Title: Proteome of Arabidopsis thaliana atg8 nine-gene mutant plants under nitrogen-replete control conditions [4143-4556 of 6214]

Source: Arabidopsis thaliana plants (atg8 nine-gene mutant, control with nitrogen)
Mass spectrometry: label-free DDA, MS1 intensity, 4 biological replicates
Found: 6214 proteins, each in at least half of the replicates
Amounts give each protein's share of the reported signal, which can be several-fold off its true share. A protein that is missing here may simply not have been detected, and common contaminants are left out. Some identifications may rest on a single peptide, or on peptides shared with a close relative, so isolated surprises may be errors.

CDP-diacylglycerol--inositol 3-phosphatidyltransferase 1 (PIS1)	4.4 ppm
Syntaxin-132 (SYP132)	4.4 ppm
Mannan endo-1,4-beta-mannosidase 6 (MAN6)	4.4 ppm
Probable transcription factor PosF21 (POSF21)	4.4 ppm
Exosome complex component RRP4 homolog (RRP4)	4.4 ppm
Leucine-rich repeat protein FLOR 1 (FLR1)	4.4 ppm
Oil body-associated protein 2A (OBAP2A)	4.4 ppm
Fasciclin-like arabinogalactan protein 16 (FLA16)	4.4 ppm
Pre-mRNA-processing factor 17 (At1g10580)	4.4 ppm
Chaperonin-like RbcX protein 2, chloroplastic (RBCX2)	4.4 ppm
Carbon catabolite repressor protein 4 homolog 1 (CCR4-1)	4.4 ppm
Polygalacturonase Clade F 8 (At3g57790)	4.4 ppm
Probable 2-carboxy-D-arabinitol-1-phosphatase (At5g22620)	4.4 ppm
Allyl alcohol dehydrogenase-like protein (At3g59840)	4.4 ppm
Disease resistance protein RPP8 (RPP8)	4.4 ppm
UDP-glycosyltransferase 73B3 (UGT73B3)	4.4 ppm
Calcium-transporting ATPase 1, endoplasmic reticulum-type (ECA1)	4.4 ppm
DNA topoisomerase (At4g31210)	4.4 ppm
DUF1995 domain protein, putative (DUF1995) (At5g27560)	4.4 ppm
NADH dehydrogenase [ubiquinone] 1 beta subcomplex subunit 2 (At1g76200)	4.4 ppm
eukaryotic translation initiation factor 3B-2, EUKARYOTIC TRANSLATION INITIATION FACTOR 3B (AT5G25780.1)	4.4 ppm
Eukaryotic translation initiation factor 4B1 (EIF4B1)	4.4 ppm
U1 small nuclear ribonucleoprotein C (At4g03120)	4.3 ppm
ATP synthase mitochondrial F1 complex assembly factor 1 (At2g34050)	4.3 ppm
Peptidyl-prolyl cis-trans isomerase FKBP20-1 (FKBP20-1)	4.3 ppm
Protein CENTRORADIALIS-like (CEN)	4.3 ppm
Protein-tyrosine-phosphatase IBR5 (IBR5)	4.3 ppm
Mitochondrial ATP-independent inner membrane protease subunit 2 (IMP1B)	4.3 ppm
S-adenosyl-L-methionine-dependent tRNA 4-demethylwyosine synthase (TYW1)	4.3 ppm
Signal recognition particle 14 kDa protein (SRP14)	4.3 ppm
(thale cress) hypothetical protein (At1g69680)	4.3 ppm
Conserved oligomeric Golgi complex subunit 2 (COG2)	4.3 ppm
Calcium-dependent protein kinase 1 (CPK1)	4.3 ppm
Syntaxin-51 (SYP51)	4.3 ppm
At4g25870 (At4g25870)	4.3 ppm
Sm-like protein LSM1A (LSM1A)	4.3 ppm
Shikimate kinase 2, chloroplastic (SK2)	4.3 ppm
AP3-complex subunit beta-A (AP3BA)	4.3 ppm
Nuclear pore complex protein NUP58 (NUP58)	4.3 ppm
Thioredoxin H9 (TRX9)	4.3 ppm
F-Box/DUF295 Brassiceae-specific 2 (AT1G27540.1)	4.3 ppm
Putative cysteine-rich receptor-like protein kinase 9 (CRK9)	4.3 ppm
UDP-glycosyltransferase 76E9 (UGT76E9)	4.3 ppm
ATP-dependent zinc metalloprotease FTSH 10, mitochondrial (FTSH10)	4.3 ppm
(thale cress) hypothetical protein (At3g18295)	4.3 ppm
Gluconokinase (At2g16790)	4.3 ppm
SCY1-like protein 2 B (SCYL2B)	4.3 ppm
Glucose-1-phosphate adenylyltransferase large subunit 3, chloroplastic (APL3)	4.3 ppm
Chaperone protein dnaJ GFA2, mitochondrial (GFA2)	4.3 ppm, found in 3 of 4
BAG family molecular chaperone regulator 4 (BAG4)	4.3 ppm
AT3G06340 protein (At3g06340)	4.3 ppm
Copper transporter 5 (COPT5)	4.2 ppm
Root System Architecture 1 (At4g28410)	4.2 ppm
MD-2-related lipid-recognition domain-containing protein (At5g23840)	4.2 ppm
UDP-glycosyltransferase 87A1 (UGT87A1)	4.2 ppm
Pentatricopeptide repeat-containing protein At1g07740, mitochondrial (At1g07740)	4.2 ppm
Probable methyltransferase PMT8 (At1g04430)	4.2 ppm
Allene oxide cyclase 1, chloroplastic (AOC1)	4.2 ppm
Peptidyl-prolyl cis-trans isomerase FKBP53 (FKBP53)	4.2 ppm
Tubulin alpha-1 chain (TUBA1)	4.2 ppm
RGA Target 1 (At1g19530)	4.2 ppm
F7H2.13 protein (At1g15790)	4.2 ppm
Thioredoxin domain-containing protein PLP3A (PLP3A)	4.2 ppm
Receptor-like protein kinase FERONIA (FER)	4.2 ppm
Serrate RNA effector molecule (SE)	4.2 ppm
Calcium-binding protein KIC (KIC)	4.2 ppm
GDSL esterase/lipase At2g38180 (At2g38180)	4.2 ppm
Probable serine/threonine-protein phosphatase 2A regulatory subunit B'' subunit TON2 (TON2)	4.2 ppm
Sensitive to Salt1 (AT4G29520.1)	4.2 ppm
MA3 DOMAIN-CONTAINING TRANSLATION REGULATORY FACTOR 2 (MRF2)	4.2 ppm
Marneral synthase (MRN1)	4.2 ppm
Receptor-like protein 54 (RLP54)	4.2 ppm
DEAD-box ATP-dependent RNA helicase 22 (RH22)	4.2 ppm
Large ribosomal subunit protein eL31x (RPL31C)	4.2 ppm
3-ketoacyl-CoA thiolase 1, peroxisomal (KAT1)	4.2 ppm
Protein IQ-DOMAIN 16 (IQD16)	4.2 ppm
Small ribosomal subunit protein mS33 (At5g44710)	4.1 ppm
Protein PROTON GRADIENT REGULATION 5, chloroplastic (PGR5)	4.1 ppm
Peroxidase 38 (PER38)	4.1 ppm
Probable aminotransferase TAT4 (At4g23590)	4.1 ppm
Histone Deacetylation Complex 1, RXT3-like (AT5G08450.2)	4.1 ppm
La-related protein 1C (LARP1C)	4.1 ppm
Lecithin-cholesterol acyltransferase-like 4 (LCAT4)	4.1 ppm
PRA1 family protein B4 (PRA1B4)	4.1 ppm
mitochondrial ribosomal protein L11 (AT4G35490.2)	4.1 ppm
Protein AUXIN RESPONSE 4 (AXR4)	4.1 ppm
Glutathione S-transferase F12 (GSTF12)	4.1 ppm
Mediator of RNA polymerase II transcription subunit 25 (MED25)	4.1 ppm
Fasciclin-like arabinogalactan protein 18 (FLA18)	4.1 ppm
NAD(P)H-quinone oxidoreductase subunit H, chloroplastic (ndhH)	4.1 ppm
glucan endo-1,3-beta-D-glucosidase (At5g15870)	4.1 ppm
Probable pectinesterase/pectinesterase inhibitor 25 (PME25)	4.1 ppm
ATP-dependent zinc metalloprotease FTSH 4, mitochondrial (FTSH4)	4.1 ppm
Serine/threonine-protein phosphatase PP1 isozyme 3 (TOPP3)	4.1 ppm
maternal effect embryo arrest 50 (At4g00231)	4.1 ppm
Galactolipid galactosyltransferase SFR2, chloroplastic (SFR2)	4.1 ppm
AT5G23890 protein (At5g23890)	4.1 ppm
Protein HEAT STRESS TOLERANT DWD 1 (HTD1)	4.1 ppm
Cytochrome B5-like protein (CB5LP)	4.1 ppm
At4g13160 (At4g13160)	4.1 ppm
Peroxidase 27 (PER27)	4.1 ppm
RNA polymerase II C-terminal domain phosphatase-like 2 (CPL2)	4.1 ppm
At2g04280 (AT2G04280.1)	4.1 ppm
FAD-dependent oxidoreductase domain-containing protein 1 (At5g48440)	4.1 ppm
BTB/POZ domain-containing protein At5g41330 (At5g41330)	4 ppm
Protein HIGH CHLOROPHYLL FLUORESCENCE PHENOTYPE 173, chloroplastic (HCF173)	4 ppm
glucose-6-phosphate 1-epimerase (At4g25900)	4 ppm
Vesicle-associated protein 1-3 (PVA13)	4 ppm
Uncharacterized protein At3g18230 (At3g18230)	4 ppm
(thale cress) hypothetical protein (At2g31725)	4 ppm
Chloroplastic import inner membrane translocase subunit HP30-2 (HP30-2)	4 ppm
AT3G11070.1	4 ppm
Syntaxin-121 (SYP121)	4 ppm
18S rRNA aminocarboxypropyltransferase (At5g10070)	4 ppm
Translocation protein SEC62 (At3g20920)	4 ppm
Negative on TATA less2a (AT1G07705.2)	4 ppm
At1g42440/F7F22_7 (At1g42440)	4 ppm
BRISC and BRCA1-A complex member 2 (At5g42470)	4 ppm
CCR(Cinnamoyl coA:NADP oxidoreductase)-like 2 (At2g33600)	4 ppm
Inosine-5'-monophosphate dehydrogenase 1 (IMPDH)	4 ppm
Gamma carbonic anhydrase-like 2, mitochondrial (GAMMACAL2)	4 ppm
Subtilisin-like protease SBT1.6 (SBT1.6)	4 ppm
Peptidyl-prolyl cis-trans isomerase CYP40 (CYP40)	4 ppm
IAP-like protein 1, ARABIDOPSIS IAP-LIKE PROTEIN (AT1G17210.1)	4 ppm
Protein VASCULAR ASSOCIATED DEATH 1, chloroplastic (VAD1)	4 ppm
Ribosomal RNA-processing protein 43 (At1g60080)	4 ppm
Hydroxyproline O-galactosyltransferase GALT3 (GALT3)	4 ppm
Probable inositol 3-phosphate synthase isozyme 3 (IPS3)	4 ppm
Protein farnesyltransferase subunit beta (FTB)	4 ppm
Mitochondrial import inner membrane translocase subunit TIM23-2 (TIM23-2)	3.9 ppm
Probable beta-D-xylosidase 5 (BXL5)	3.9 ppm
Endoplasmic reticulum transmembrane protein (At3g17780)	3.9 ppm
pigment defective 194 (At1g66520)	3.9 ppm
Protein METHYLENE BLUE SENSITIVITY 2 (MBS2)	3.9 ppm
At5g18940 (At5g18940)	3.9 ppm
Transmembrane protein (At3g07460)	3.9 ppm
AT3G49490.1	3.9 ppm
Cupredoxin superfamily protein (At4g39830)	3.9 ppm
Putative fucosyltransferase 10 (FUT10)	3.9 ppm
LDAP Interacting Protein (AT5G16550.1)	3.9 ppm
Nuclear transcription factor Y subunit C-4 (NFYC4)	3.9 ppm, found in 3 of 4
Peroxisomal membrane protein 11E (PEX11E)	3.9 ppm
Ubiquitin-like domain-containing CTD phosphatase (At4g06599)	3.9 ppm
Probable eukaryotic translation initiation factor 5-1 (At1g36730)	3.9 ppm
ATP-dependent RNA helicase DEAH13 (FAS4)	3.9 ppm
cytochrome P450, family 705, subfamily A, polypeptide 27 (AT1G50520.1)	3.9 ppm
Mitochondrial import receptor subunit TOM7-1 (TOM7-1)	3.9 ppm
BSD domain-containing protein (At1g26300)	3.9 ppm
Tropinone reductase homolog At2g29310 (At2g29310)	3.9 ppm
Calcium-dependent protein kinase 4 (CPK4)	3.9 ppm
Protein TAB2 homolog, chloroplastic (ATAB2)	3.9 ppm
Probable glycerol-3-phosphate acyltransferase 3 (GPAT3)	3.9 ppm
Probable inactive receptor kinase RLK902 (RLK902)	3.9 ppm
Tetraketide alpha-pyrone reductase 2 (TKPR2)	3.9 ppm
leucine zipper-EF-hand-containing transmembrane protein 1 (AT3G59820.2)	3.8 ppm
Cysteine-rich repeat secretory protein 55 (CRRSP55)	3.8 ppm
NAD(P)-binding Rossmann-fold superfamily protein (At2g02400)	3.8 ppm
Uncharacterized protein (At3g50370)	3.8 ppm
Protein FATTY ACID EXPORT 2, chloroplastic (FAX2)	3.8 ppm
Phosphatidylinositol/phosphatidylcholine transfer protein SFH3 (SFH3)	3.8 ppm
Protein FATTY ACID EXPORT 1, chloroplastic (FAX1)	3.8 ppm
Vesicle transport v-SNARE 12 (VTI12)	3.8 ppm
PI-PLC X domain-containing protein At5g67130 (At5g67130)	3.8 ppm
Exocyst complex component EXO70B1 (EXO70B1)	3.8 ppm
ARM repeat superfamily protein (At1g26170)	3.8 ppm
Probable protein phosphatase 2C 9 (At1g22280)	3.8 ppm
AT3G11950.3	3.8 ppm
GDSL esterase/lipase At5g45920 (At5g45920)	3.8 ppm
Synaptotagmin-5 (SYT5)	3.8 ppm
Calcium-dependent protein kinase 9 (CPK9)	3.8 ppm
Nuclear cap-binding protein subunit 2 (CBP20)	3.8 ppm
Protein yippee-like At4g27740 (At4g27740)	3.8 ppm
(thale cress) hypothetical protein (At5g27820)	3.8 ppm
Mitotic checkpoint protein BUB3.1 (BUB3.1)	3.8 ppm
ATPase GET3B (GET3B)	3.8 ppm
Probable inactive receptor kinase At2g26730 (At2g26730)	3.7 ppm
Peroxidase 47 (PER47)	3.7 ppm
IQ domain-containing protein IQM1 (IQM1)	3.7 ppm
FKBP12-interacting protein of 37 kDa (FIP37)	3.7 ppm
CC1- LIKE SPLICING FACTOR (At2g16940)	3.7 ppm
Importin subunit alpha-9 (IMPA9)	3.7 ppm
AT5G45430.1	3.7 ppm
(thale cress) hypothetical protein (At4g22000)	3.7 ppm
Mitochondrial import receptor subunit TOM6 homolog (TOM6)	3.7 ppm
WD40 repeat-containing protein HOS15 (HOS15)	3.7 ppm
F-box protein MAX2 (MAX2)	3.7 ppm
V-type proton ATPase subunit a1 (VHA-a1)	3.7 ppm
Pentatricopeptide repeat-containing protein At3g06430, chloroplastic (EMB2750)	3.7 ppm
Alpha-N-acetylglucosaminidase (NAGLU)	3.7 ppm
L-cysteine desulfhydrase (LCD)	3.7 ppm
Subtilisin-like protease SBT1.3 (SBT1.3)	3.7 ppm
BSD domain-containing protein (At2g10950)	3.7 ppm
AT4G23895 protein (At4g23895)	3.7 ppm
L-ascorbate peroxidase 2, cytosolic (APX2)	3.7 ppm
Galacturonosyltransferase 8 (GAUT8)	3.7 ppm
WAS/WASL-interacting family protein (At1g55160)	3.7 ppm
Uncharacterized protein At5g46230 (At5g46230)	3.6 ppm, found in 2 of 4
Phosphoenolpyruvate carboxylase family protein (At2g43180)	3.6 ppm
GDSL esterase/lipase At3g50400 (At3g50400)	3.6 ppm
Transcription factor bHLH78 (BHLH78)	3.6 ppm
AT5G50460.1	3.6 ppm
UDP-arabinose 4-epimerase 1 (MUR4)	3.6 ppm
Coenzyme Q-binding protein COQ10 START domain-containing protein (At4g01883)	3.6 ppm
Elongator complex protein 4 (ELP4)	3.6 ppm
Peroxidase 8 (PER8)	3.6 ppm
Probable ADP-ribosylation factor GTPase-activating protein AGD14 (AGD14)	3.6 ppm
cytochrome P450, family 705, subfamily A, polypeptide 9 (At2g27010)	3.6 ppm
Pentatricopeptide repeat-containing protein At1g64583, mitochondrial (At1g64583)	3.6 ppm
Thioredoxin-like 4, chloroplastic (At1g07700)	3.6 ppm
At1g13730 (At1g13730)	3.6 ppm
Cyclin-dependent kinase B1-2 (CDKB1-2)	3.6 ppm
Zinc finger CCCH domain-containing protein 4 (At1g07360)	3.6 ppm
Protein LIGHT-DEPENDENT SHORT HYPOCOTYLS 3 (LSH3)	3.6 ppm
Auxin-binding protein 1 (ERABP1)	3.6 ppm
Urease (URE)	3.6 ppm
Laccase-7 (LAC7)	3.6 ppm
tRNA-dihydrouridine(47) synthase [NAD(P)(+)]-like (At4g38890)	3.6 ppm
Choline/ethanolaminephosphotransferase 2 (AAPT2)	3.6 ppm
RNA polymerase II transcriptional coactivator KIWI (KIWI)	3.6 ppm
GlcNAc kinase (At1g30540)	3.6 ppm
D-3-phosphoglycerate dehydrogenase 3, chloroplastic (PGDH3)	3.6 ppm
Prohibitin-4, mitochondrial (PHB4)	3.5 ppm
Protein TIC 21, chloroplastic (TIC21)	3.5 ppm
(thale cress) hypothetical protein (At1g59520)	3.5 ppm
non-specific serine/threonine protein kinase (At3g58640)	3.5 ppm
Replication protein A 32 kDa subunit B (RPA2B)	3.5 ppm
NAD(P)H-quinone oxidoreductase subunit O, chloroplastic (ndhO)	3.5 ppm
Alpha-L-fucosidase 1 (FUC1)	3.5 ppm
U1 small nuclear ribonucleoprotein 70 kDa (RNU1)	3.5 ppm
Small ribosomal subunit protein mS86 (RBG6)	3.5 ppm
ABC transporter C family member 3 (ABCC3)	3.5 ppm
3-dehydroquinate synthase (At3g28760)	3.5 ppm
Chlorophyll a-b binding protein 2.1, chloroplastic (LHCB2.1)	3.5 ppm
Calcium-transporting ATPase 10, plasma membrane-type (ACA10)	3.5 ppm
Ypt/Rab-GAP domain of gyp1p superfamily protein (At4g13730)	3.5 ppm
26S proteasome regulatory subunit S10B homolog B (RPT4B)	3.5 ppm
At3g27180 (At3g27180)	3.5 ppm
Peroxidase 49 (PER49)	3.5 ppm
AT5G11480.1	3.5 ppm
CO(2)-response secreted protease (CRSP)	3.5 ppm
Gamma-tubulin complex component 3 (GCP3)	3.5 ppm
HEME ACTIVATOR PROTEIN (YEAST) HOMOLOG 3A, NUCLEAR FACTOR Y SUBUNIT B1, HEME ACTIVATOR PROTEIN (YEAST) HOMOLOG 3, "nuclear factor Y, subunit B1 (AT2G38880.11)	3.5 ppm
Protein SCO1 homolog 1, mitochondrial (HCC1)	3.4 ppm
3-deoxy-manno-octulosonate cytidylyltransferase, mitochondrial (KDSB)	3.4 ppm
tRNA methyltransferase 2a (At3g21300)	3.4 ppm
(thale cress) hypothetical protein (At3g13845)	3.4 ppm
Uncharacterized GPI-anchored protein At1g61900 (At1g61900)	3.4 ppm
Ricin B-like lectin EULS3 (EULS3)	3.4 ppm
Late embryogenesis abundant (LEA) protein-like protein (At5g60530)	3.4 ppm
Major facilitator superfamily protein (At3g01930)	3.4 ppm
Probable methyltransferase At1g29790 (CLSC5)	3.4 ppm
External alternative NAD(P)H-ubiquinone oxidoreductase B2, mitochondrial (NDB2)	3.4 ppm
Vacuolar fusion protein CCZ1 homolog A (CCZ1A)	3.4 ppm
Defensin-like protein 1 (PDF2.3)	3.4 ppm
Pheophorbide a oxygenase, chloroplastic (PAO)	3.4 ppm
Thioredoxin-like fold domain-containing protein MRL7L, chloroplastic (MRL7L)	3.4 ppm
Large ribosomal subunit protein uL2my, C-terminal part (RPL2-C)	3.4 ppm
Plant cysteine oxidase 3 (PCO3)	3.4 ppm
AT3G59870.1	3.4 ppm
Probable xyloglucan endotransglucosylase/hydrolase protein 32 (XTH32)	3.4 ppm
CHLORORESPIRATORY REDUCTION 9 (AT4G21445.1)	3.4 ppm
Vesicle-associated protein 2-2 (PVA22)	3.4 ppm
Protein PHOX3 (PHOX3)	3.4 ppm
LRR receptor-like serine/threonine-protein kinase IOS1 (IOS1)	3.4 ppm
Protein phosphatase EYA (EYA)	3.4 ppm
Peroxisome biogenesis protein 22 (PEX22)	3.4 ppm
Protein SLOW WALKER 1 (SWA1)	3.4 ppm
AT1G70490.2	3.3 ppm
Uncharacterized protein At2g06570 (At2g06570)	3.3 ppm, found in 3 of 4
Peptide methionine sulfoxide reductase A3 (MSRA3)	3.3 ppm
Protein NAR1 (NAR1)	3.3 ppm
Acireductone dioxygenase 1 (ARD1)	3.3 ppm
Sugar transporter ERD6-like 6 (At1g75220)	3.3 ppm, found in 3 of 4
Casein kinase II subunit alpha-3 (CKA3)	3.3 ppm
Probable leucine-rich repeat receptor-like serine/threonine-protein kinase At3g14840 (LRR-RLK)	3.3 ppm
Acetyltransferase At1g77540 (At1g77540)	3.3 ppm
L-tryptophan--pyruvate aminotransferase 1 (TAA1)	3.3 ppm
Rhodanese-like domain-containing protein 14, chloroplastic (At4g27700)	3.3 ppm
Thiamine biosynthetic bifunctional enzyme TH1, chloroplastic (TH1)	3.3 ppm
Abscisic acid receptor PYL2 (PYL2)	3.3 ppm
Peroxidase 59 (PER59)	3.3 ppm
Alpha/beta hydrolase domain 11 (AT4G10030.1)	3.3 ppm
Serine/threonine protein phosphatase 2A 57 kDa regulatory subunit B' beta isoform (B'BETA)	3.3 ppm
(S)-ureidoglycine aminohydrolase cupin domain-containing protein (At4g10300)	3.3 ppm
3-beta hydroxysteroid dehydrogenase/isomerase domain-containing protein (At2g33630)	3.3 ppm
AP-3 complex subunit delta (DELTA-ADR)	3.3 ppm
Histone-lysine N-methyltransferase ATXR3 (ATXR3)	3.3 ppm
Ribonuclease E/G-like protein, chloroplastic (RNE)	3.3 ppm
At1g65020 (At1g65020)	3.3 ppm
Probable RNA helicase SDE3 (SDE3)	3.3 ppm
Pentatricopeptide repeat (PPR) superfamily protein (At1g28000)	3.3 ppm
Metacaspase-9 (AMC9)	3.3 ppm
Vacuolar protein-sorting-associated protein 37 homolog 1 (VPS37-1)	3.3 ppm
AT5g49210/K21P3_8 (At5g49210)	3.3 ppm
RRM domain-containing protein (At1g67950)	3.3 ppm
P-loop containing nucleoside triphosphate hydrolases superfamily protein (At3g19740)	3.3 ppm
N-lysine methyltransferase (At1g35780)	3.2 ppm
Probable aquaporin TIP2-2 (TIP2-2)	3.2 ppm
Alpha-mannosidase 2 (GMII)	3.2 ppm
U4/U6 small nuclear ribonucleoprotein PRP4-like protein (LIS)	3.2 ppm
Glucan endo-1,3-beta-glucosidase 10 (At5g42100)	3.2 ppm
Novel plant SNARE 13 (NPSN13)	3.2 ppm
Isoamylase 1, chloroplastic (ISA1)	3.2 ppm
Programmed cell death protein 2 C-terminal domain-containing protein (At5g64830)	3.2 ppm
Vacuolar sorting protein 18 (VPS18)	3.2 ppm
MLO-like protein 2 (MLO2)	3.2 ppm
Probable glycosyltransferase STELLO1 (STL1)	3.2 ppm
Leucine-rich repeat (LRR) family protein (At1g13910)	3.2 ppm
nuclear Dbf2-related 8 (At5g09890)	3.2 ppm
Ecotropic viral integration site protein (At2g44360)	3.2 ppm
pEARLI1-like lipid transfer protein 1 (AZI1)	3.2 ppm
Mitochondrial outer membrane import complex protein METAXIN (MTX1)	3.2 ppm
Probable inactive receptor kinase At5g16590 (At5g16590)	3.2 ppm
NAD(P)-binding Rossmann-fold superfamily protein (At5g15910)	3.2 ppm
CDK5RAP3 protein homolog (At5g06830)	3.2 ppm
NAD(P)-linked oxidoreductase superfamily protein (At1g14345)	3.2 ppm
Protein RETICULATA, chloroplastic (RE)	3.2 ppm
B3 domain-containing protein At4g34400 (At4g34400)	3.2 ppm
F-actin-capping protein subunit alpha (At3g05520)	3.2 ppm
Probable methyltransferase PMT26 (At5g64030)	3.2 ppm
Protein CHUP1, chloroplastic (CHUP1)	3.2 ppm
Uncharacterized protein (At5g65960)	3.2 ppm
BAHD acyltransferase DCR (DCR)	3.2 ppm
RNA polymerase II transcriptional coactivator KELP (KELP)	3.2 ppm
Embryo-specific protein ATS3B (ATS3B)	3.2 ppm
RNA-binding KH domain-containing protein (At5g15270)	3.2 ppm
Ankyrin repeat domain-containing protein, chloroplastic (AKRP)	3.2 ppm
Diphosphomevalonate decarboxylase MVD2, peroxisomal (MVD2)	3.2 ppm
Stearoyl-[acyl-carrier-protein] 9-desaturase 2, chloroplastic (S-ACP-DES2)	3.1 ppm
Inositol phosphorylceramide glucuronosyltransferase 1 (IPUT1)	3.1 ppm
3-oxoacyl-[acyl-carrier-protein] synthase-like protein (At5g04520)	3.1 ppm
CAAX prenyl protease 1 homolog (FACE1)	3.1 ppm
DNA replication licensing factor MCM7 (MCM7)	3.1 ppm
Protein RAE1 (RAE1)	3.1 ppm
Berberine bridge enzyme-like 21 (At4g20840)	3.1 ppm
Callose synthase 12 (CALS12)	3.1 ppm
Phospholipid:diacylglycerol acyltransferase 1 (PDAT1)	3.1 ppm
Putative DEAD-box ATP-dependent RNA helicase 29 (RH29)	3.1 ppm
O-fucosyltransferase 1 (OFUT1)	3.1 ppm
Transcription elongation factor TFIIS (TFIIS)	3.1 ppm
Protein SRG1 (SRG1)	3.1 ppm
Nicotinamidase 1 (NIC1)	3.1 ppm
50S ribosomal protein L27 (At2g16930)	3.1 ppm
Serine/threonine-protein kinase VPS15 (VPS15)	3.1 ppm
FAM91 carboxy-terminus protein (At1g35220)	3.1 ppm
UDP-N-acetylglucosamine diphosphorylase 2 (GLCNAC1PUT2)	3.1 ppm
Alpha/beta-Hydrolases superfamily protein (At2g36290)	3.1 ppm
ABA overly sensitive 6 (AT5G04895.1)	3.1 ppm
Large ribosomal subunit protein uL23m (At4g39880)	3.1 ppm
DEAD-box ATP-dependent RNA helicase 20 (RH20)	3.1 ppm
Peroxisome biogenesis protein 3-2 (PEX3-2)	3.1 ppm
Ribosome-recycling factor, chloroplastic (At3g01800)	3.1 ppm
Probable ribose-5-phosphate isomerase 2 (RPI2)	3.1 ppm
AT2G35830 protein (At2g35830)	3.1 ppm
Hydroxyproline O-arabinosyltransferase 1 (HPAT1)	3.1 ppm
Annexin D7 (ANNAT7)	3.1 ppm
Superoxide dismutase [Cu-Zn] 3 (CSD3)	3.1 ppm
Putative 3'(2'),5'-bisphosphate nucleotidase, mitochondrial (At4g05090)	3.1 ppm
Nudix hydrolase 14, chloroplastic (NUDT14)	3.1 ppm
Peroxisome biogenesis protein 19-1 (PEX19-1)	3.1 ppm
Protein MANNAN SYNTHESIS-RELATED 2 (MSR2)	3 ppm
Protochlorophyllide-dependent translocon component 52, chloroplastic (PTC52)	3 ppm
MOB kinase activator-like 1A (MOB1A)	3 ppm
Pentatricopeptide repeat-containing protein At4g38150 (At4g38150)	3 ppm
Acyl-CoA-binding domain-containing protein 3 (ACBP3)	3 ppm
Protein trichome birefringence-like 15 (TBL15)	3 ppm
Acyl carrier protein 3, chloroplastic (ACP3)	3 ppm
Uncharacterized protein At3g23450 (At3g23450)	3 ppm
Transducin/WD40 repeat-like superfamily protein (At1g78070)	3 ppm
DUF7734 domain-containing protein (At2g01755)	3 ppm
Probable glycosyltransferase At5g03795 (At5g03795)	3 ppm
Conserved Binding of eIF4E 1 (At4g01290)	3 ppm
Heat shock 70 kDa protein 8 (HSP70-8)	3 ppm
Pentatricopeptide repeat-containing protein At3g53700, chloroplastic (MEE40)	3 ppm
Allene oxide cyclase 3, chloroplastic (AOC3)	3 ppm
At1g16790 (At1g16790)	3 ppm
Non-specific phospholipase C3 (NPC3)	3 ppm
Alpha-galactosidase 2 (AGAL2)	3 ppm
Uncharacterized protein (At1g55265)	3 ppm
Uridine/cytidine kinase UKL1, chloroplastic (UKL1)	3 ppm
GRF1-interacting factor 2 (GIF2)	3 ppm
Glyoxalase I-Like (At5g57040)	3 ppm
Omega-hydroxypalmitate O-feruloyl transferase (HHT1)	3 ppm
Probable aldo-keto reductase 5 (At1g60730)	3 ppm
AT4g12340/T4C9_180 (At4g12340)	3 ppm
Probable sucrose-phosphatase 3a (SPP3A)	3 ppm
AT2G40316.1	3 ppm
RNA cytidine acetyltransferase 1 (At1g10490)	3 ppm
2-oxoglutarate (2OG) and Fe(II)-dependent oxygenase superfamily protein (At4g16770)	3 ppm
Exocyst complex component EXO70B2 (EXO70B2)	3 ppm
Uncharacterized protein At2g42320 (At2g42320)	3 ppm
Cysteine/Histidine-rich C1 domain family protein (At1g61710)	3 ppm
PsbP domain-containing protein 2, chloroplastic (PPD2)	2.9 ppm
Probable serine/threonine-protein kinase WNK4 (WNK4)	2.9 ppm
Small ribosomal subunit protein eS4x (RPS4D)	2.9 ppm
26S proteasome regulatory subunit 6A homolog B (RPT5B)	2.9 ppm
Replication protein A 14 kDa subunit B (RPA3B)	2.9 ppm, found in 3 of 4
Small ribosomal subunit protein uS2y (RPSaB)	2.9 ppm
Probable inactive purple acid phosphatase 27 (PAP27)	2.9 ppm
Digalactosyldiacylglycerol synthase 2, chloroplastic (DGD2)	2.9 ppm
Protein CLP1 homolog (CLPS3)	2.9 ppm
Alanine--glyoxylate aminotransferase 2 homolog 2, mitochondrial (AGT3)	2.9 ppm
Uncharacterized protein At3g01630 (At3g01630)	2.9 ppm
Short-chain dehydrogenase reductase 3b (SDR3b)	2.9 ppm
Probable CCR4-associated factor 1 homolog 7 (CAF1-7)	2.9 ppm
RPM1-interacting protein 4 (RIN4) family protein (At2g04410)	2.9 ppm
ER membrane protein complex subunit 4 (At5g10780)	2.9 ppm
Vacuolar protein sorting-associated protein 28 homolog 1 (VPS28-1)	2.9 ppm
Ras-related protein RABG3e (RABG3E)	2.9 ppm
DnaJ protein P58IPK homolog (P58IPK)	2.9 ppm
Allantoate deiminase (AAH)	2.9 ppm
Probable choline kinase 3 (At4g09760)	2.9 ppm
KDEL-tailed cysteine endopeptidase CEP1 (CEP1)	2.9 ppm
(thale cress) hypothetical protein (At1g79720)	2.9 ppm